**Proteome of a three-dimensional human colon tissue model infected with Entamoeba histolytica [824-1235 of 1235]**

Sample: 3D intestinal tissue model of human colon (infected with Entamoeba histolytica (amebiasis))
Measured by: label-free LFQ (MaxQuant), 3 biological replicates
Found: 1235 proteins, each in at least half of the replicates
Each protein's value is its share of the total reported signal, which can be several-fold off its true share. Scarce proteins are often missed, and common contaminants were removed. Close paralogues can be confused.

SPARC SPARC: 85 ppm
CRT Calreticulin from Entamoeba histolytica: 85 ppm
MAT2A S-adenosylmethionine synthase isoform type-2: 85 ppm
ACSL5 Long-chain-fatty-acid--CoA ligase 5: 85 ppm
PRKDC DNA-dependent protein kinase catalytic subunit: 85 ppm
ABHD14B Putative protein-lysine deacylase ABHD14B: 85 ppm
CP2 Cysteine proteinase 2 from Entamoeba histolytica: 85 ppm
PSMD1 26S proteasome non-ATPase regulatory subunit 1: 85 ppm
CNDP2 Cytosolic non-specific dipeptidase: 84 ppm
AOC1 Diamine oxidase [copper-containing]: 84 ppm
RACA Rho-related protein racA from Entamoeba histolytica: 84 ppm
GLB1 Beta-galactosidase: 84 ppm
BCAP31 B-cell receptor-associated protein 31: 84 ppm
ULBP2/RAET1L/RAET1G UL16-binding protein 2: 83 ppm
DSG2 Desmoglein-2: 83 ppm
LTA4H Leukotriene A-4 hydrolase: 83 ppm
DAZAP1 DAZ-associated protein 1: 83 ppm
CL6EHI_199590 70 kDa heat shock protein putative from Entamoeba histolytica: 83 ppm
MAPK1 Mitogen-activated protein kinase 1: 83 ppm
SLC25A1 Tricarboxylate transport protein, mitochondrial: 82 ppm
PFN2 Profilin-2: 81 ppm
RPS27L/RPS27 Ribosomal protein eS27-like: 81 ppm
GMPS GMP synthase [glutamine-hydrolyzing]: 81 ppm
CSRP1 Cysteine and glycine-rich protein 1: 81 ppm
SEC22B Vesicle-trafficking protein SEC22b: 81 ppm
SERBP1 SERPINE1 mRNA-binding protein 1: 81 ppm
USO1 General vesicular transport factor p115: 81 ppm
SND1 Staphylococcal nuclease domain-containing protein 1: 81 ppm
ACOT1/ACOT2 Acyl-coenzyme A thioesterase 1: 80 ppm
ADH5 Alcohol dehydrogenase class-3: 80 ppm
IGFBP7 Insulin-like growth factor-binding protein 7: 80 ppm
CD44 CD44 antigen: 79 ppm
LAP3 Cytosol aminopeptidase: 79 ppm
RAB1B/RAB1C Ras-related protein Rab-1B: 79 ppm
HADHA Trifunctional enzyme subunit alpha, mitochondrial: 78 ppm
PACSIN2 Protein kinase C and casein kinase substrate in neurons protein 2: 78 ppm
SEC13 Protein SEC13 homolog: 78 ppm
DBNL Drebrin-like protein: 78 ppm
VPS4B Vacuolar protein sorting-associated protein 4B: 78 ppm
ALDH9A1 4-trimethylaminobutyraldehyde dehydrogenase: 78 ppm
MYDGF Myeloid-derived growth factor: 78 ppm
QPCT Glutaminyl-peptide cyclotransferase: 77 ppm
CL6EHI_060740 EF-hand calcium-binding domain containing protein from Entamoeba histolytica: 77 ppm
CDHR2 Cadherin-related family member 2: 77 ppm
CAMK2D Calcium/calmodulin-dependent protein kinase type II subunit delta: 77 ppm
DHX15 ATP-dependent RNA helicase DHX15: 76 ppm
FUS RNA-binding protein FUS: 76 ppm
DDX17 Probable ATP-dependent RNA helicase DDX17: 76 ppm
RPL38 Large ribosomal subunit protein eL38: 76 ppm
RAB5C Ras-related protein Rab-5C: 76 ppm
ACAT1 Acetyl-CoA acetyltransferase, mitochondrial: 76 ppm
CL6EHI_080260 START domain-containing protein from Entamoeba histolytica: 75 ppm
CL6EHI_069560 Uncharacterized protein from Entamoeba histolytica: 75 ppm
DIAPH1 Protein diaphanous homolog 1: 74 ppm
ELOC Elongin-C: 74 ppm
ACSS2 Acetyl-coenzyme A synthetase, cytoplasmic: 74 ppm
FH Fumarate hydratase, mitochondrial: 74 ppm
PAFAH1B3 Platelet-activating factor acetylhydrolase IB subunit alpha1: 74 ppm
VASP Vasodilator-stimulated phosphoprotein: 74 ppm
SEC31A Protein transport protein Sec31A: 74 ppm
cpbf1 Cysteine protease binding protein family 1 from Entamoeba histolytica: 73 ppm
DNPH1 5-hydroxymethyl-dUMP N-hydrolase: 73 ppm
CRIP1 Cysteine-rich protein 1: 73 ppm
GCHFR GTP cyclohydrolase 1 feedback regulatory protein: 73 ppm
AKR1C2 Aldo-keto reductase family 1 member C2: 73 ppm
ASS1 Argininosuccinate synthase: 73 ppm
CL6EHI_048740 Purine nucleoside phosphorylase putative from Entamoeba histolytica: 72 ppm
CL6EHI_092490 Sulfotransferase from Entamoeba histolytica: 72 ppm
EHI_193350 3',5'-bisphosphate nucleotidase from Entamoeba histolytica: 71 ppm
SLC15A1 Solute carrier family 15 member 1: 71 ppm
EHI_083590 Coronin from Entamoeba histolytica: 71 ppm
ANXA13 Annexin A13: 71 ppm
EIF3I Eukaryotic translation initiation factor 3 subunit I: 70 ppm
CAB39 Calcium-binding protein 39: 70 ppm
CDA Cytidine deaminase: 70 ppm
PYGB Glycogen phosphorylase, brain form: 70 ppm
EHI_000730 Pyrophosphate--fructose 6-phosphate 1-phosphotransferase from Entamoeba histolytica: 70 ppm
PRPF19 Pre-mRNA-processing factor 19: 70 ppm
MATR3 Matrin-3: 70 ppm
CL6EHI_198610 Flavin reductase like domain-containing protein from Entamoeba histolytica: 70 ppm
RUVBL2 RuvB-like 2: 70 ppm
BDH2 Dehydrogenase/reductase SDR family member 6: 70 ppm
SLC3A2 Amino acid transporter heavy chain SLC3A2: 69 ppm
SAR1A Small COPII coat GTPase SAR1A: 69 ppm
DNASE1 Deoxyribonuclease-1: 69 ppm
CHMP2A Charged multivesicular body protein 2a: 69 ppm
EHI_025360 14-3-3 protein 1 from Entamoeba histolytica: 68 ppm
EFEMP1 EGF-containing fibulin-like extracellular matrix protein 1: 68 ppm
TWF1 Twinfilin-1: 68 ppm
RAB6A/RAB6B Ras-related protein Rab-6A: 68 ppm
HYOU1 Hypoxia up-regulated protein 1: 67 ppm
FOLR1 Folate receptor alpha: 67 ppm
NANS N-acetylneuraminate-9-phosphate synthase: 67 ppm
FUBP1 Far upstream element-binding protein 1: 67 ppm
GGH Gamma-glutamyl hydrolase: 67 ppm
CL6EHI_200080 Purine nucleoside phosphorylase putative from Entamoeba histolytica: 67 ppm
CL6EHI_199660 PRA1 family protein from Entamoeba histolytica: 67 ppm
CL6EHI_083250 Alpha-NAC protein, putative from Entamoeba histolytica: 66 ppm
CL6EHI_185280 Phosphoglucomutase phosphomannomutase family protei from Entamoeba histolytica: 66 ppm
KRAS/NRAS GTPase KRas: 66 ppm
B4GAT1 Beta-1,4-glucuronyltransferase 1: 66 ppm
DHRS11 Dehydrogenase/reductase SDR family member 11: 66 ppm
VAMP8 Vesicle-associated membrane protein 8: 65 ppm
GART Trifunctional purine biosynthetic protein adenosine-3: 65 ppm
CL6EHI_110400 Guanine nucleotide-binding protein subunit beta 2-l from Entamoeba histolytica: 65 ppm
GRB2 Growth factor receptor-bound protein 2: 65 ppm
SRP14 Signal recognition particle 14 kDa protein: 65 ppm
LMAN2 Vesicular integral-membrane protein VIP36: 65 ppm
PSMD11 26S proteasome non-ATPase regulatory subunit 11: 64 ppm
VAPB Vesicle-associated membrane protein-associated protein B/C: 64 ppm
ANKS4B Ankyrin repeat and SAM domain-containing protein 4B: 64 ppm
CL6EHI_106090 1 4-alpha-glucan branching enzyme putative from Entamoeba histolytica: 64 ppm
NUDT5 ADP-sugar pyrophosphatase: 63 ppm
SDCBP Syntenin-1: 63 ppm
DPY30 Protein dpy-30 homolog: 63 ppm
MYL12A/MYL12B Myosin regulatory light chain 12A: 62 ppm
TOP1 DNA topoisomerase 1: 62 ppm
PLAT Tissue-type plasminogen activator: 62 ppm
ACP1 Low molecular weight phosphotyrosine protein phosphatase: 62 ppm
COL5A1 Collagen alpha-1(V) chain: 61 ppm
REG4 Regenerating islet-derived protein 4: 61 ppm
TES Testin: 61 ppm
TUBA4A Tubulin alpha-4A chain: 61 ppm
ATP1B3 Sodium/potassium-transporting ATPase subunit beta-3: 61 ppm
GALK1 Galactokinase: 61 ppm
UPB1 Beta-ureidopropionase: 61 ppm
CDK1 Cyclin-dependent kinase 1: 61 ppm
PROM1 Prominin-1: 60 ppm
FSCN1 Fascin: 60 ppm
SEC24A Protein transport protein Sec24A: 60 ppm
CL6EHI_069060 LIM Zinc finger domain containing protein from Entamoeba histolytica: 60 ppm
KARS1 Lysine--tRNA ligase: 59 ppm
GMDS GDP-mannose 4,6 dehydratase: 59 ppm
CL6EHI_126880 Methionine aminopeptidase 2 from Entamoeba histolytica: 59 ppm
CL6EHI_103440 Actin-related protein 2/3 complex subunit 5 from Entamoeba histolytica: 59 ppm
PAK2 Serine/threonine-protein kinase PAK 2: 59 ppm
HEBP1 Heme-binding protein 1: 59 ppm
SDHA Succinate dehydrogenase [ubiquinone] flavoprotein subunit, mitochondrial: 59 ppm
SNRNP70 U1 small nuclear ribonucleoprotein 70 kDa: 58 ppm
RPA1 Replication protein A 70 kDa DNA-binding subunit: 58 ppm
TKFC Triokinase/FMN cyclase: 58 ppm
CL6EHI_044810 60S ribosomal protein L10, putative from Entamoeba histolytica: 57 ppm
DNAJC5 DnaJ homolog subfamily C member 5: 57 ppm
FARSA Phenylalanine--tRNA ligase alpha subunit: 57 ppm
COPZ1 Coatomer subunit zeta-1: 57 ppm
HSD17B4 Peroxisomal multifunctional enzyme type 2: 57 ppm
TXNDC17 Thioredoxin domain-containing protein 17: 57 ppm
DDX1 ATP-dependent RNA helicase DDX1: 56 ppm
CRYZ Quinone oxidoreductase: 56 ppm
SLC25A3 Solute carrier family 25 member 3: 56 ppm
PHPT1 14 kDa phosphohistidine phosphatase: 56 ppm
HGFAC Hepatocyte growth factor activator serine protease: 56 ppm
PRKAR2A cAMP-dependent protein kinase type II-alpha regulatory subunit: 56 ppm
DDX3X/DDX3Y ATP-dependent RNA helicase DDX3X: 55 ppm
SPR Sepiapterin reductase: 55 ppm
CLSTN1 Calsyntenin-1: 55 ppm
CL6EHI_126920 Asparaginyl-tRNA synthetase putative from Entamoeba histolytica: 55 ppm
DYNLRB1/DYNLRB2 Dynein light chain roadblock-type 1: 55 ppm
CL6EHI_092640 Seryl-tRNA synthetase putative from Entamoeba histolytica: 55 ppm
PITPNB Phosphatidylinositol transfer protein beta isoform: 54 ppm
PLOD2 Procollagen-lysine,2-oxoglutarate 5-dioxygenase 2: 54 ppm
MARS1 Methionine--tRNA ligase, cytoplasmic: 54 ppm
LMO7 LIM domain only protein 7: 54 ppm
TGM2 Protein-glutamine gamma-glutamyltransferase 2: 54 ppm
UQCRC1 Cytochrome b-c1 complex subunit 1, mitochondrial: 53 ppm
PCK1 Phosphoenolpyruvate carboxykinase, cytosolic [GTP]: 53 ppm
PKP3 Plakophilin-3: 53 ppm
CTSH Pro-cathepsin H: 53 ppm
PABPN1 Polyadenylate-binding protein 2: 53 ppm
PRDX4 Peroxiredoxin-4: 52 ppm
CL6EHI_079190 60S ribosomal protein L18, putative from Entamoeba histolytica: 52 ppm
HEBP2 Heme-binding protein 2: 52 ppm
ADGRG6 Adhesion G-protein coupled receptor G6: 51 ppm
AREG Amphiregulin: 51 ppm
DNPEP Aspartyl aminopeptidase: 51 ppm
CRK Adapter molecule crk: 51 ppm
CL6EHI_103310 60S ribosomal protein L7a putative from Entamoeba histolytica: 51 ppm
CL6EHI_101240 Nuclease domain containing protein from Entamoeba histolytica: 51 ppm
NRBP1 Nuclear receptor-binding protein: 51 ppm
BLVRA Biliverdin reductase A: 51 ppm
NAP1L4 Nucleosome assembly protein 1-like 4: 51 ppm
DNM2 Dynamin-2: 51 ppm
EHI_118170 40S ribosomal protein S4, putative from Entamoeba histolytica: 50 ppm
DUSP3 Dual specificity protein phosphatase 3: 50 ppm
CL6EHI_042920 60S acidic riboomal protein P1, putative from Entamoeba histolytica: 50 ppm
PRKACA cAMP-dependent protein kinase catalytic subunit alpha: 50 ppm
AP1M1 AP-1 complex subunit mu-1: 50 ppm
CEACAM6 Cell adhesion molecule CEACAM6: 50 ppm
PLTP Phospholipid transfer protein: 49 ppm
TFG Protein TFG: 49 ppm
OCLN Occludin: 49 ppm
ADI1 Acireductone dioxygenase: 49 ppm
GDA Guanine deaminase: 49 ppm
HPRT1 Hypoxanthine-guanine phosphoribosyltransferase: 49 ppm
EhRabC3 Rab family GTPase from Entamoeba histolytica: 48 ppm
EHD4 EH domain-containing protein 4: 48 ppm
CL6EHI_086510 40S ribosomal protein S8 from Entamoeba histolytica: 48 ppm
ITGA2 Integrin alpha-2: 48 ppm
ST14 Suppressor of tumorigenicity 14 protein: 48 ppm
PPP2R2A/PPP2R2D Serine/threonine-protein phosphatase 2A 55 kDa regulatory subunit B alpha isoform: 48 ppm
DDB1 DNA damage-binding protein 1: 48 ppm
IL1RAP Interleukin-1 receptor accessory protein: 48 ppm
EIF3B Eukaryotic translation initiation factor 3 subunit B: 47 ppm
HCP Hybrid-cluster protein from Entamoeba histolytica: 47 ppm
CL6EHI_078300 40S ribosomal protein S24, putative from Entamoeba histolytica: 47 ppm
CHMP5 Charged multivesicular body protein 5: 47 ppm
POR NADPH--cytochrome P450 reductase: 47 ppm
SIRPA/SIRPB1 Tyrosine-protein phosphatase non-receptor type substrate 1: 47 ppm
TUBB2A Tubulin beta-2A chain: 47 ppm
SHMT1 Serine hydroxymethyltransferase, cytosolic: 47 ppm
CL6EHI_114010 Peroxiredoxin from Entamoeba histolytica: 46 ppm
THBS4 Thrombospondin-4: 46 ppm
LYPLA2 Acyl-protein thioesterase 2: 46 ppm
S100A13 Protein S100-A13: 46 ppm
CL6EHI_104560 Cortexillin putative from Entamoeba histolytica: 46 ppm
SNRPF Small nuclear ribonucleoprotein F: 45 ppm
VPS29 Vacuolar protein sorting-associated protein 29: 45 ppm
WARS1 Tryptophan--tRNA ligase, cytoplasmic: 45 ppm
NIT2 Omega-amidase NIT2: 45 ppm
C1QTNF3 Complement C1q tumor necrosis factor-related protein 3: 45 ppm
RPL9 Large ribosomal subunit protein uL6: 45 ppm
RPN2 Dolichyl-diphosphooligosaccharide--protein glycosyltransferase subunit 2: 45 ppm
MCTS1 Malignant T-cell-amplified sequence 1: 44 ppm
PSMB3 Proteasome subunit beta type-3: 44 ppm
BSG Basigin: 44 ppm
HNRNPDL Heterogeneous nuclear ribonucleoprotein D-like: 44 ppm
CL6EHI_047800 Uncharacterized protein from Entamoeba histolytica: 44 ppm
NACA/NACA4P Nascent polypeptide-associated complex subunit alpha: 44 ppm
UQCRC2 Cytochrome b-c1 complex subunit 2, mitochondrial: 44 ppm
ECI1 Enoyl-CoA delta isomerase 1, mitochondrial: 43 ppm
MTTP Microsomal triglyceride transfer protein large subunit: 43 ppm
KLK6 Kallikrein-6: 43 ppm
CL6EHI_092450 Malate dehydrogenase putative from Entamoeba histolytica: 43 ppm
TINAGL1 Tubulointerstitial nephritis antigen-like: 43 ppm
EIF3D Eukaryotic translation initiation factor 3 subunit D: 43 ppm
RPS6KA1 Ribosomal protein S6 kinase alpha-1: 43 ppm
PSMD3 26S proteasome non-ATPase regulatory subunit 3: 43 ppm
SORL1 Sortilin-related receptor: 43 ppm
PFDN2 Prefoldin subunit 2: 43 ppm
ANXA1 Annexin A1: 43 ppm
TAGLN Transgelin: 43 ppm
EIF4A3 Eukaryotic initiation factor 4A-III: 42 ppm
CP Ceruloplasmin: 42 ppm
LMAN1 Protein ERGIC-53: 42 ppm
STRAP Serine-threonine kinase receptor-associated protein: 42 ppm
CL6EHI_066770 Skp1 family protein from Entamoeba histolytica: 41 ppm
CL6EHI_121800 Deoxyribose-phosphate aldolase putative from Entamoeba histolytica: 41 ppm
AP2A2 AP-2 complex subunit alpha-2: 41 ppm
RPL37A Large ribosomal subunit protein eL43: 41 ppm
ENTPD8 Ectonucleoside triphosphate diphosphohydrolase 8: 41 ppm
RPS15A Small ribosomal subunit protein uS8: 41 ppm
RNASE2 Non-secretory ribonuclease: 41 ppm
SNU13 NHP2-like protein 1: 41 ppm
GIPC2 PDZ domain-containing protein GIPC2: 40 ppm
GDF15 Growth/differentiation factor 15: 40 ppm
PACSIN3 Protein kinase C and casein kinase substrate in neurons protein 3: 40 ppm
SNRNP200 U5 small nuclear ribonucleoprotein 200 kDa helicase: 40 ppm
CBX3 Chromobox protein homolog 3: 40 ppm
CL6EHI_008380 Aminopeptidase from Entamoeba histolytica: 40 ppm
CL6EHI_150390 Aspartate ammonia-lyase putative from Entamoeba histolytica: 39 ppm
RPL24 Large ribosomal subunit protein eL24: 39 ppm
RNASE4 Ribonuclease 4: 39 ppm
IST1 IST1 homolog: 39 ppm
CSNK2A3/CSNK2A1 Casein kinase II subunit alpha 3: 39 ppm
CCL15 C-C motif chemokine 15: 39 ppm
ANXA11 Annexin A11: 39 ppm
CL6EHI_103410 EhSec31 from Entamoeba histolytica: 39 ppm
IMPDH2 Inosine-5'-monophosphate dehydrogenase 2: 38 ppm
cpbf8 Cysteine protease binding protein family 8 from Entamoeba histolytica: 38 ppm
SH3BGRL Adapter SH3BGRL: 38 ppm
RCN1 Reticulocalbin-1: 38 ppm
CL6EHI_012480 60S ribosomal protein L10a 2 putative from Entamoeba histolytica: 38 ppm
CL6EHI_111760 40S ribosomal protein S12 from Entamoeba histolytica: 38 ppm
MUC17 Mucin-17: 37 ppm
PSMD14 26S proteasome non-ATPase regulatory subunit 14: 37 ppm
CL6EHI_000440 UTP--glucose-1-phosphate uridylyltransferase from Entamoeba histolytica: 37 ppm
ACADVL Very long-chain specific acyl-CoA dehydrogenase, mitochondrial: 37 ppm
CL6EHI_000610 Nucleotide binding protein 2 putative from Entamoeba histolytica: 37 ppm
UBE2D2/UBE2D3/UBE2D4/… Ubiquitin-conjugating enzyme E2 D2: 36 ppm
ITPA Inosine triphosphate pyrophosphatase: 36 ppm
PI3 Elafin: 36 ppm
ACAA2 3-ketoacyl-CoA thiolase, mitochondrial: 36 ppm
CL6EHI_021450 40S ribosomal protein S28, putative from Entamoeba histolytica: 36 ppm
HAGH Hydroxyacylglutathione hydrolase, mitochondrial: 36 ppm
HNMT Histamine N-methyltransferase: 36 ppm
PCYOX1 Prenylcysteine oxidase 1: 36 ppm
CL6EHI_033250 Polyadenylate-binding protein putative from Entamoeba histolytica: 36 ppm
PRMT1 Protein arginine N-methyltransferase 1: 35 ppm
CYB5R3 NADH-cytochrome b5 reductase 3: 35 ppm
BROX BRO1 domain-containing protein BROX: 35 ppm
GPD1 Glycerol-3-phosphate dehydrogenase [NAD(+)], cytoplasmic: 35 ppm
FABP5/FABP5P3 Fatty acid-binding protein 5: 35 ppm
HPGD 15-hydroxyprostaglandin dehydrogenase [NAD(+)]: 35 ppm
CL6EHI_050570 Cysteine proteinase putative from Entamoeba histolytica: 35 ppm
RTRAF RNA transcription, translation and transport factor protein: 34 ppm
CL6EHI_065490 F-BAR domain-containing protein from Entamoeba histolytica: 34 ppm
SERPINE1 Plasminogen activator inhibitor 1: 34 ppm
CL6EHI_161940 LIM Zinc finger domain containing protein from Entamoeba histolytica: 34 ppm
CL6EHI_167130 Filopodin putative from Entamoeba histolytica: 34 ppm
ANK3 Ankyrin-3: 33 ppm
ADD1 Alpha-adducin: 33 ppm
ARG Arginase from Entamoeba histolytica: 33 ppm
UGGT1 UDP-glucose:glycoprotein glucosyltransferase 1: 33 ppm
FAU Ubiquitin-like FUBI-ribosomal protein eS30 fusion protein: 33 ppm
CPPED1 Serine/threonine-protein phosphatase CPPED1: 33 ppm
EHI_080740 Filopodin, putative from Entamoeba histolytica: 33 ppm
SHMT2 Serine hydroxymethyltransferase, mitochondrial: 33 ppm
CHORDC1 Cysteine and histidine-rich domain-containing protein 1: 33 ppm
IPO5 Importin-5: 33 ppm
CL6EHI_065330 Gal galnac lectin subunit igl2 from Entamoeba histolytica: 33 ppm
CMAS N-acylneuraminate cytidylyltransferase: 32 ppm
MPST 3-mercaptopyruvate sulfurtransferase: 32 ppm
DDX6 Probable ATP-dependent RNA helicase DDX6: 32 ppm
EhRab1A Rab family GTPase from Entamoeba histolytica: 31 ppm
COL11A1 Collagen alpha-1(XI) chain: 31 ppm
PCOLCE Procollagen C-endopeptidase enhancer 1: 31 ppm
MMP2 72 kDa type IV collagenase: 31 ppm
CHMP2B Charged multivesicular body protein 2b: 30 ppm
RRAS Ras-related protein R-Ras: 30 ppm
KLC4 Kinesin light chain 4: 30 ppm
PSMC1 26S proteasome regulatory subunit 4: 29 ppm
SUB1 Activated RNA polymerase II transcriptional coactivator p15: 29 ppm
GLOD4 Glyoxalase domain-containing protein 4: 29 ppm
DLD Dihydrolipoyl dehydrogenase, mitochondrial: 29 ppm
EHI_118270 Pore-forming peptide amoebapore C from Entamoeba histolytica: 29 ppm
RO60 RNA-binding protein RO60: 29 ppm
CL6EHI_164430 Actinin-like protein putative from Entamoeba histolytica: 29 ppm
ARRB1 Beta-arrestin-1: 29 ppm
CL6EHI_146340 40S ribosomal protein S3, putative from Entamoeba histolytica: 29 ppm
PRCP Lysosomal Pro-X carboxypeptidase: 29 ppm
CL6EHI_008620 60S ribosomal protein L17, putative from Entamoeba histolytica: 28 ppm
SF3B2 Splicing factor 3B subunit 2: 28 ppm
CL6EHI_103730 Threonyl-tRNA synthetase putative from Entamoeba histolytica: 28 ppm
CL6EHI_023600 AP complex subunit beta from Entamoeba histolytica: 27 ppm
LRPPRC Leucine-rich PPR motif-containing protein, mitochondrial: 27 ppm
PGM2 Phosphopentomutase: 27 ppm
CL6EHI_073470 ADP-ribosylation factor 1, putative from Entamoeba histolytica: 27 ppm
LDLR Low-density lipoprotein receptor: 27 ppm
DDX5 Probable ATP-dependent RNA helicase DDX5: 27 ppm
SI Sucrase-isomaltase, intestinal: 27 ppm
RPA2 Replication protein A 32 kDa subunit: 27 ppm
GALNT2 Polypeptide N-acetylgalactosaminyltransferase 2: 26 ppm
SRSF7 Serine/arginine-rich splicing factor 7: 26 ppm
EIF2A Eukaryotic translation initiation factor 2A: 26 ppm
CSNK2B Casein kinase II subunit beta: 26 ppm
CL6EHI_175020 Peptidase putative from Entamoeba histolytica: 25 ppm
ATP5F1C ATP synthase F(1) complex subunit gamma, mitochondrial: 25 ppm
PGP Glycerol-3-phosphate phosphatase: 25 ppm
STAU1 Double-stranded RNA-binding protein Staufen homolog 1: 25 ppm
NAGLU Alpha-N-acetylglucosaminidase: 25 ppm
PRPF8 Pre-mRNA-processing-splicing factor 8: 25 ppm
CRKL Crk-like protein: 25 ppm
SUMF2 Inactive C-alpha-formylglycine-generating enzyme 2: 25 ppm
ELOB Elongin-B: 24 ppm
CL6EHI_159620 TolA protein, putative from Entamoeba histolytica: 24 ppm
AIMP1 Aminoacyl tRNA synthase complex-interacting multifunctional protein 1: 24 ppm
GSPT1/GSPT2 Eukaryotic peptide chain release factor GTP-binding subunit ERF3A: 24 ppm
CL6EHI_062790 Thioredoxin putative from Entamoeba histolytica: 24 ppm
CaBP1 Calcium-binding protein 1 from Entamoeba histolytica: 24 ppm
EHI_135430 Clathrin coat assembly protein, putative from Entamoeba histolytica: 23 ppm
FARSB Phenylalanine--tRNA ligase beta subunit: 23 ppm
HPD 4-hydroxyphenylpyruvate dioxygenase: 23 ppm
CL6EHI_028880 Geranylgeranyl pyrophosphate synthetase putative from Entamoeba histolytica: 23 ppm
LAMA5 Laminin subunit alpha-5: 23 ppm
RAB2A/RAB2B Ras-related protein Rab-2A: 23 ppm
SARS1 Serine--tRNA ligase, cytoplasmic: 23 ppm
TXNRD1 Thioredoxin reductase 1, cytoplasmic: 22 ppm
SF3B5 Splicing factor 3B subunit 5: 22 ppm
GLA Alpha-galactosidase A: 22 ppm
CL6EHI_017690 Uncharacterized protein from Entamoeba histolytica: 22 ppm
AGL Glycogen debranching enzyme: 21 ppm
EHI_050130 60S ribosomal protein L14, putative from Entamoeba histolytica: 21 ppm
HMGCS1 Hydroxymethylglutaryl-CoA synthase, cytoplasmic: 20 ppm
CYP2S1 Cytochrome P450 2S1: 20 ppm
GRN Progranulin: 19 ppm
SRSF1 Serine/arginine-rich splicing factor 1: 19 ppm
DIP2B Disco-interacting protein 2 homolog B: 19 ppm
CL6EHI_146530 60S ribosomal protein L7 putative from Entamoeba histolytica: 19 ppm
GYS1 Glycogen [starch] synthase, muscle: 19 ppm
RAE1 mRNA export factor RAE1: 18 ppm
SF3B1 Splicing factor 3B subunit 1: 18 ppm
PCYT2 Ethanolamine-phosphate cytidylyltransferase: 18 ppm
PITPNA Phosphatidylinositol transfer protein alpha isoform: 18 ppm
CL6EHI_073650 Mitogen-activated protein kinase from Entamoeba histolytica: 18 ppm
GYG1 Glycogenin-1: 17 ppm
MYO1E Unconventional myosin-Ie: 16 ppm
ABCE1 ATP-binding cassette sub-family E member 1: 16 ppm
LPP Lipoma-preferred partner: 15 ppm
CL6EHI_161970 Leucyl-tRNA synthetase putative from Entamoeba histolytica: 15 ppm
STAT1 Signal transducer and activator of transcription 1-alpha/beta: 15 ppm
APEH Acylamino-acid-releasing enzyme: 15 ppm
DCPS m7GpppX diphosphatase: 15 ppm
EFNB1 Ephrin-B1: 15 ppm
TMX1 Thioredoxin-related transmembrane protein 1: 15 ppm
CASK Peripheral plasma membrane protein CASK: 14 ppm
STAMBP STAM-binding protein: 14 ppm
TRMT112 Multifunctional methyltransferase subunit TRM112-like protein: 14 ppm
BTD Biotinidase: 14 ppm
RPS6KA3 Ribosomal protein S6 kinase alpha-3: 13 ppm
CL6EHI_125800 Chaperonin-containing TCP-1, zeta subunit, putative from Entamoeba histolytica: 13 ppm
CL6EHI_008730 Protein transport protein SEC23 from Entamoeba histolytica: 13 ppm
CL6EHI_004590 Coatomer subunit beta from Entamoeba histolytica: 12 ppm
DCTN2 Dynactin subunit 2: 12 ppm
BUB3 Mitotic checkpoint protein BUB3: 11 ppm
FBL/FBLL1 rRNA 2'-O-methyltransferase fibrillarin: 11 ppm
EIF3C/EIF3CL Eukaryotic translation initiation factor 3 subunit C: 11 ppm
PPAT Amidophosphoribosyltransferase: 11 ppm
RBM14 RNA-binding protein 14: 11 ppm
NRCAM Neuronal cell adhesion molecule: 9.8 ppm
AIFM1 Apoptosis-inducing factor 1, mitochondrial: 9.5 ppm
CL6EHI_010530 Tubulin alpha chain from Entamoeba histolytica: 8.4 ppm
DENR Density-regulated protein: 7.3 ppm